# PS 38:1

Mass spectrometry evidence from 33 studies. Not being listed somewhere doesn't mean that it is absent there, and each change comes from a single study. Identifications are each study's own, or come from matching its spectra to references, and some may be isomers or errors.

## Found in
* liver (Mus musculus)	6 studies
* sciatic nerve (Mus musculus)	3 studies
* blood plasma (Homo sapiens)	2 studies
* brain (Mus musculus)	2 studies
* leaf (Arabidopsis thaliana)	1 study
* whole body (Haemonchus contortus)	1 study
* pancreatic cyst fluid (Homo sapiens)	1 study
* BT-549 cells (Homo sapiens)	1 study
* hepatocytes (Homo sapiens)	1 study
* HCT116 cells (Homo sapiens)	1 study
* brain organoids (Homo sapiens)	1 study
* HEK293T cells (Homo sapiens)	1 study
* frontal cortex (Homo sapiens)	1 study
* glioblastoma stem cells (Homo sapiens)	1 study
* brain (Mesocricetus auratus)	1 study
* retina (Mus musculus)	1 study
* blood plasma (Mus musculus)	1 study
* kidney (Mus musculus)	1 study
* dorsal root ganglion (Mus musculus)	1 study
* epididymal adipose tissue (Mus musculus)	1 study
* cerebral cortex (Mus musculus)	1 study
* skeletal muscle (Mus musculus)	1 study
* RAW264.7 cells (Mus musculus)	1 study
* entorhinal cortex (Mus musculus)	1 study
* primary visual cortex (Mus musculus)	1 study
* cortical neurons (Mus musculus)	1 study
* CH12 cells (Mus musculus)	1 study
* spinal cord (Mus musculus)	1 study
* liver tumor (Mus musculus)	1 study
* distal colon (Rattus norvegicus)	1 study
* colon (Rattus norvegicus)	1 study
* intestinal neoplasm (Rattus norvegicus)	1 study
* cultured cells (Trypanosoma brucei brucei)	1 study

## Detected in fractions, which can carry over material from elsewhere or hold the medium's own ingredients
* corpus luteum, lipid droplets (Bos taurus)	1 study
* frontal cortex, extracellular vesicles (Homo sapiens)	1 study
* RAW264.7 cells, dense microsomes (Mus musculus)	1 study
* RAW264.7 cells, mitochondria (Mus musculus)	1 study
* RAW264.7 cells, nucleus (Mus musculus)	1 study
* RAW264.7 cells, plasma membrane (Mus musculus)	1 study
* skeletal muscle, mitochondria (Mus musculus)	1 study

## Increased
* outer layer of 3D spheroid vs 2D monolayer, in human HCT 116 colon carcinoma cells: 1.6x (n=4)
* maternal high-fat diet vs maternal control diet, offspring on control diet, in liver of adult male C57BL/6 mice: 1.8x (n=5)

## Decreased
* Cre-positive (Myrf loss) vs Cre-negative, 12 weeks after tamoxifen, in brain of Plp1-iCKO-Myrf mice: 3.1x (n=5)
* Cre-positive (Myrf loss) vs Cre-negative, 18 weeks after tamoxifen, in brain of Plp1-iCKO-Myrf mice: 3.4x (n=6)
* Cre-positive (Myrf loss) vs Cre-negative, 24 weeks after tamoxifen, in brain of Plp1-iCKO-Myrf mice: 2.3x (n=4)
* MMV689028 (0.5 µM, 5 h) vs DMSO, in cultured bloodstream-form Trypanosoma brucei brucei strain 427 cells: 2.2x (n=4)
* MMV689029 (0.5 µM, 5 h) vs DMSO, in cultured bloodstream-form Trypanosoma brucei brucei strain 427 cells: 1.9x (n=4)
* db/db diabetic vs db/m control, in retina of mice: 1.5x (n=10)
* aged (112 weeks) vs young (8 weeks), in femoral muscle of male C57BL/6J mice: 1.6x (n=5)
* Cre-positive (Myrf loss) vs Cre-negative, 12 weeks after tamoxifen, in spinal cord of Plp1-iCKO-Myrf mice: 4x (n=5)
* Cre-positive (Myrf loss) vs Cre-negative, 18 weeks after tamoxifen, in spinal cord of Plp1-iCKO-Myrf mice: 6.9x (n=8)
* Cre-positive (Myrf loss) vs Cre-negative, 24 weeks after tamoxifen, in spinal cord of Plp1-iCKO-Myrf mice: 7.1x (n=3)